== LOC107934796 (ATP synthase subunit O, mitochondrial), Gossypium hirsutum ==

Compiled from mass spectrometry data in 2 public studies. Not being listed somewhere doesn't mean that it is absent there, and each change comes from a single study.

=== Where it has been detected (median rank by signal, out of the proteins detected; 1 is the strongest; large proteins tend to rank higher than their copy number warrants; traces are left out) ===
• anther; rank 130 of 3100 (1 study)
• mature pollen; rank 340 of 4400 (1 study)
• pollen; rank 170 of 810 (1 study)
• leaf; rank 330 of 3000 (1 study)
• pollen, tetrad stage; rank 550 of 4400 (1 study)
• pollen, uninucleate microspore stage; rank 640 of 4400 (1 study)
• pollen, binucleate microspore stage; rank 680 of 4500 (1 study)